**Homo sapiens DALRD3 DALR anticodon-binding domain-containing protein 3**

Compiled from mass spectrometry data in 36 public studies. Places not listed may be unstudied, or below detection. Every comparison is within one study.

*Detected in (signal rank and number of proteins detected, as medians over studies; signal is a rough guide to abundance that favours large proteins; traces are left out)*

SK-MEL-147 cells	rank 1500 of 8000 (1 study)
SK-MEL-2 cells	rank 1500 of 8000 (1 study)
BLM cells	rank 2200 of 7700 (1 study)
NCI-H1975 cells	rank 2300 of 7900 (1 study)
LPS141 cells	rank 2700 of 8200 (1 study)
A431 cells	rank 2900 of 7900 (1 study)
K029A cells	rank 2900 of 6600 (1 study)
OVCAR-8 cells	rank 3600 of 6000 (1 study)
HCT116 cells	rank 5300 of 11000 (1 study)
melanoma cells	rank 4500 of 7400 (1 study)
trophectoderm-like cells	rank 4900 of 8600 (1 study)
1321N1 cells	rank 5600 of 11000 (1 study)
MDA-MB-231 cells	rank 5400 of 9500 (2 studies, 5200 to 5500)
Huh7 cells	rank 6000 of 11000 (1 study)
induced pluripotent stem cells	rank 5200 of 8000 (1 study)
HEK293T cells	rank 5300 of 8100 (1 study)
U2OS cells	rank 5600 of 8700 (1 study)
SH-SY5Y cells	rank 6000 of 9400 (1 study)
D283 Med cells	rank 6100 of 9600 (1 study)
SK-MEL-28 cells	rank 7500 of 11000 (1 study)

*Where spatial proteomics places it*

cytosol	NCI-H2009 cells, HEK293 cells, SGBS preadipocytes
cytosol, including cytoskeleton	HCC827 cells

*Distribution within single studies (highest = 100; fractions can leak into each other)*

MDA-MB-453 cells 100, SUM185PE cells 94, MDA-MB-231 cells 76, HCC1937 cells 57, down to BT-549 cells 48
SK-MEL-147 cells 100, SK-MEL-2 cells 94, Jurkat cells 64, MCF7 cells 61, down to A431 cells 36

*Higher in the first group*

doxycycline-induced AFG3L2 E408Q vs uninduced (DMSO) [human HEK cells with inducible His-tagged AFG3L2]: 1.6-fold (n=5)
doxycycline-induced SPG7 E409Q vs uninduced (DMSO) [human HEK cells with inducible His-tagged SPG7]: 2-fold (n=5)
long-term estrogen-deprived (LTED) vs parental, both serum-starved and unstimulated [human MCF7 breast cancer cells]: 2-fold (n=3)
long-term estrogen-deprived (LTED) cells in their own estrogen-free medium vs parental cells in normal medium [human MCF7 breast cancer cells]: 2.3-fold (n=3)
long-term estrogen deprivation vs parental regular medium [human MCF7 breast cancer cells]: 2-fold (n=3)
IFN-γ (48 h) vs no IFN-γ, both with negative control siRNA [human NCI-H1944 lung adenocarcinoma cells]: 1.7-fold (n=3)
day 8 vs day 0 of neuronal induction, 2D culture [human ReNcell neural stem cells differentiated into neurons]: 1.5-fold (n=2)
day 18 vs day 0 of neuronal induction, 2D culture [human ReNcell neural stem cells differentiated into neurons]: 1.5-fold (n=2)
day 18 vs day 0 of neuronal induction, 3D culture [human ReNcell neural stem cells differentiated into neurons]: 1.4-fold (n=2)
CTCF degradation by IAA (48 h) vs untreated [human SEM B-cell acute lymphoblastic leukemia cells carrying an auxin-inducible degron on CTCF]: 1.4-fold (n=3)

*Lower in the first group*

5 µM FRB44 vs untreated [patient-derived GNS166 glioma stem cells cultured as adherent neural stem cell cultures]: 1.8-fold (n=4)
elesclomol with CuCl2 vs vehicle (DMSO) [human HT-1080 fibrosarcoma cells]: 1.3-fold (n=3)
Inflachromene (5 days) vs untreated [proliferative early-passage human IMR90 lung fibroblasts]: 2.3-fold (n=3)
replicative senescent vs proliferative cells [human IMR90 lung fibroblasts]: 1.5-fold (n=4)
day 1 vs day 0 of neuronal differentiation [H9 human embryonic stem cells differentiating into induced neurons by NGN2 induction]: 1.6-fold (n=2)
day 2 vs day 0 of neuronal differentiation [H9 human embryonic stem cells differentiating into induced neurons by NGN2 induction]: 2-fold (n=2)
day 4 vs day 0 of neuronal differentiation [H9 human embryonic stem cells differentiating into induced neurons by NGN2 induction]: 2.1-fold (n=2)
day 6 vs day 0 of neuronal differentiation [H9 human embryonic stem cells differentiating into induced neurons by NGN2 induction]: 2.1-fold (n=2); this study has 3 more such comparisons
day 7 of neuronal induction vs undifferentiated iPSCs [human iPSC-derived cells carrying doxycycline-inducible NGN2, cultured feeder-free]: 2.4-fold (n=3)
day 14 of neuronal induction vs undifferentiated iPSCs [human iPSC-derived cells carrying doxycycline-inducible NGN2, cultured feeder-free]: 2.1-fold (n=3)
day 60 vs day 5 of maturation, wild type [human iPSC-derived cardiomyocytes]: 5.7-fold (n=3)
day 9 of differentiation vs day 0 iPSCs [human Ff-I01 iPSCs differentiated into hepatocyte-like cells in 2D culture]: 1.7-fold (n=3)
chronic BRAF-inhibitor resistant vs parental, both DMSO-treated [human K029A melanoma cells]: 1.4-fold (n=3)
E14 (1 µM, 18 h) vs DMSO [human MM.1S multiple myeloma cells]: 1.6-fold (n=4)
RMC-7977 (168 h) vs DMSO [human PANC-1 pancreatic cancer cells]: 2.1-fold (n=3)
JNJ-64619178 plus indisulam (96 h) vs DMSO [human PSN1 pancreatic cancer cells]: 1.8-fold (n=8)
differentiation for 10 days vs undifferentiated, wild type [human SH-SY5Y neuroblastoma cells]: 2.2-fold (n=3)
temozolomide for 3 days vs untreated [human U251 glioblastoma cells under continuous temozolomide treatment]: 2.2-fold (n=5)
temozolomide for 6 days vs untreated [human U251 glioblastoma cells under continuous temozolomide treatment]: 3.6-fold (n=5)
temozolomide for 10 days vs untreated [human U251 glioblastoma cells under continuous temozolomide treatment]: 1.9-fold (n=5)

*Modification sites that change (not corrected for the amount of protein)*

S209 phosphorylation (Q5D0E6): 10% serum (10 min) vs untreated [human cardiac myocytes (HCM) in culture]: 3-fold higher (n=4)
S209 phosphorylation (Q5D0E6): 10% serum (10 min) vs untreated [human DLD-1 cells]: 13-fold higher (n=4)